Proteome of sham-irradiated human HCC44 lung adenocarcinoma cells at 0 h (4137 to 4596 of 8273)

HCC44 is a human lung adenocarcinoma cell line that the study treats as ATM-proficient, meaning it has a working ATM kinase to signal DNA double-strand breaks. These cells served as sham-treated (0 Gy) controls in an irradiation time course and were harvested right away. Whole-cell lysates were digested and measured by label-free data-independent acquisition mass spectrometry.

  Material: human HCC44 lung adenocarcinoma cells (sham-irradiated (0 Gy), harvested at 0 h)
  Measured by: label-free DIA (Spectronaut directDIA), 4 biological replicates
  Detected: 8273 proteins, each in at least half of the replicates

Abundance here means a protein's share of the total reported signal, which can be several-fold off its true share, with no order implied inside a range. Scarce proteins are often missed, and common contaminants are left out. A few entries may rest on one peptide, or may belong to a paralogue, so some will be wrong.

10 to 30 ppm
  A0A494C100 DNA helicase
  AAMP
  ABHD13
  ABR
  ACP6
  ACTR8
  ACVR1
  ADGRG6
  ADH5
  ADO
  ADPRS
  AGAP3
  AK6
  AKAP8
  AKR1C2
  AKT1
  AKT2
  ALDH16A1
  ALDH5A1
  ALKBH7
  AMIGO2
  AMOTL2
  AMZ2
  ANAPC5
  ANKH
  AOC1
  AP1S2
  AP1S3
  APLP1
  APOL1
  ARAP1
  ARL5B
  ARV1
  ASAH1
  ASPM
  ATF1
  ATPAF2
  BACC1
  BACE2
  BANF1
  BCAM
  BCAT1
  BCKDHB
  BCKDK
  BNIP2
  BNIP3
  C12orf57
  CA12
  CALB2
  CAP2
  CAPZA2
  CBLL1
  CBX2
  CCDC50
  CCDC86
  CCNC
  CCNDBP1
  CD68
  CD99L2
  CDC42BPB
  CDH11
  CDK2AP1
  CDK5
  CERT1
  CFAP53
  CHLSN
  CHTOP
  CIZ1
  CLN5
  CLSTN1
  CMC1
  CMTM3
  CNOT6L
  COG1
  COG4
  COG6
  COG7
  COL6A3
  COMMD10
  COMMD4
  COMMD5
  COX11
  CPNE5
  CRACR2A
  CREG1
  CRYZL1
  CSNK1D
  CSNK2A2
  CTDSP1
  CXXC1
  CYSTM1
  DAXX
  DCAF13
  DCK
  DCTD
  DCTN5
  DDAH1
  DDB2
  DENND11
  DHX8
  DNAAF10
  DNAJB14
  DNAJB6
  DNAJC17
  DOCK1
  DPCD
  DPF2
  DSE
  DSTYK
  DUSP23
  DYM
  DZIP3
  EAF1
  EEF1A2
  EGLN1
  EIF2B1
  EIF4E2
  ELMO2
  ENO3
  EPDR1
  EPM2A
  EPS8L2
  ERGIC2
  ESF1
  EXT2
  FAF1
  FARP2
  FERMT3
  FGFR1
  FIBP
  FLVCR1
  FMNL2
  FNBP1
  FNBP4
  FOSL2
  FOXRED2
  FRMD3
  GALNT10
  GBF1
  GCAT
  GDAP2
  GDI1
  GJA1
  GLT8D1
  GLTP
  GMDS
  GMPR2
  GOLPH3L
  GORASP2
  GPD1L
  GPR108
  GRAMD2B
  GSK3B
  GSTM3
  GSTZ1
  GTF2H1
  GTF2IRD1
  GTPBP3
  GXYLT1
  GYG1
  H1-2
  H2AC11/H2AC12/H2AC14
  HBS1L
  HDAC3
  HINT3
  HLX
  HMGCS1
  HMGN5
  HMMR
  HOXC9
  HSD17B8
  HYCC1
  IFRD1
  IGF2BP1
  INPP5A
  INPPL1
  ISCA2
  JAGN1
  KBTBD11
  KCTD1
  KIAA0930
  KIF11
  KIF21A
  KIF22
  KIF4B
  KIFBP
  KNOP1
  L3MBTL2
  LAMA2
  LIAS
  LIG4
  LLGL1
  LRRC57
  LRRC8D
  LRRC8E
  LRRFIP1
  LRRTM1
  LZIC
  M0R2G5 Small integral membrane protein 7
  MACROH2A2
  MAN1B1
  MANBA
  MAP2K2
  MAP2K7
  MAP3K20
  MARCHF6
  MBTPS2
  MCM3AP
  MCMBP
  MCOLN1
  MED12
  MED18
  MED21
  MED22
  MED25
  MED30
  MED31
  MED9
  MEST
  METAP1
  METTL15
  MFGE8
  MGA
  MICALL1
  MITD1
  MMTAG2
  MORC3
  MPHOSPH10
  MPHOSPH6
  MPP1
  MRPS18C
  MT-CO1
  MTERF1
  MTRR
  MYL9
  MYO18A
  MZT1
  NCAPD3
  NCAPH2
  NCS1
  NEMP1
  NEU2
  NIPBL
  NIT1
  NME7
  NNMT
  NOL10
  NOL12
  NOVA1
  NQO2
  NR1H2
  NR3C1
  NRF1
  NT5C2
  NUS1
  OGA
  OGFR
  OMA1
  OXNAD1
  PAIP1
  PAPSS1
  PARD3
  PARP12
  PAXBP1
  PDF
  PDXDC1
  PEA15
  PEPD
  PEX13
  PFKL
  PGM2
  PGP
  PIGG
  PIGX
  PIP4K2C
  PKLR
  PLIN2
  PLS1
  PLSCR3
  PMS1
  PNPLA4
  POLA2
  POLE4
  POLR1B
  POLR1F
  POLR2I
  POLR3C
  POMGNT1
  POTEKP
  PPAN
  PPAT
  PPP1R2
  PPP1R21
  PPP4R1
  PRCC
  PRIM2
  PRSS21
  PSMD9
  PTPN12
  PTPN9
  PTPRA
  PWP2
  QTRT1
  RAB3GAP1
  RABIF
  RAD23A
  RAP2B
  RAP2C
  RASAL2
  RBBP6
  RBM22
  REEP4
  REEP6
  RGS10
  RHBDD2
  RHOF
  RICTOR
  RIPK1
  RNASEK
  RNF181
  RNF185
  RNF213
  RNF25
  RO60
  ROR1
  RPAP3
  RPP14
  RPRD1B
  RPTOR
  RPUSD3
  RRAGA
  RRAGC
  RRP15
  RSL24D1
  RSPRY1
  RTL8C
  RUFY1
  SACS
  SEC14L1
  SEC22A
  SELENOK
  SERPINB9
  SETD1A
  SETD2
  SIRT6
  SLC11A2
  SLC20A2
  SLC25A44
  SLC30A9
  SLC35A3
  SLC35C1
  SLC9A6
  SMC5
  SMURF1
  SNAPIN
  SNRNP27
  SNX5
  SPAST
  SPG21
  SPPL2A
  SPRY2
  SRSF9
  ST3GAL1
  STAM2
  STAT6
  STEAP2
  STRADB
  STX3
  SURF6
  TACC2
  TAF2
  TBC1D22B
  TBC1D23
  TCF25
  TELO2
  TEX2
  TFDP1
  TFPI
  TGM2
  THUMPD1
  TIPRL
  TM7SF3
  TMBIM6
  TMED3
  TMEM101
  TMEM126B
  TMEM177
  TMEM184B
  TMEM185A
  TMEM185B
  TMEM231
  TMEM243
  TMEM254
  TMEM67
  TMLHE
  TMX4
  TNFSF8
  TNIP1
  TNS4
  TOP3A
  TPD52L1
  TRIM16
  TRIM24
  TRIM33
  TRIP6
  TRMT2B
  TRMT61A
  TRMT61B
  TSPAN14
  TSPYL2
  TSSC4
  TTC5
  TUBB4A
  TWF1
  TWNK
  TXN2
  TXNDC11
  TXNRD2
  TYW1
  UBA3
  UBASH3B
  UNC50
  UPF3B
  URM1
  USF1
  USP31
  UTP25
  VIPAS39
  VPS11
  VPS13C
  VPS37B
  VPS41
  VPS50
  WARS1
  WASHC5
  WDR3
  WDR6
  WDR82
  WIPI2
  WIZ
  XPO7
  XRCC4
  XRN1
  XYLT2
  YAF2
  YBEY
  YTHDC2
  ZC2HC1A
  ZC3H13
  ZC3H7A
  ZCCHC4
  ZDHHC17
  ZEB1
  ZFYVE27
  ZMIZ2
  ZNF143
  ZNF24
  ZNF787
  ZNHIT6
  ZSCAN29